## crybb3 (Beta-crystallin B3) in Danio rerio

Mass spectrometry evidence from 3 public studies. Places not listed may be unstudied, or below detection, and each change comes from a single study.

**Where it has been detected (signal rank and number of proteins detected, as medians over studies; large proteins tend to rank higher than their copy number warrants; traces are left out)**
• eye: #2 of 1700 (2 studies, 2 to 3)

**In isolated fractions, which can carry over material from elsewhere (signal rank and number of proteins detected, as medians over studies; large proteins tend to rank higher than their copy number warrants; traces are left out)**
• lens, nucleus: #14 of 1500 (1 study)
• lens, cortex: #16 of 1600 (1 study)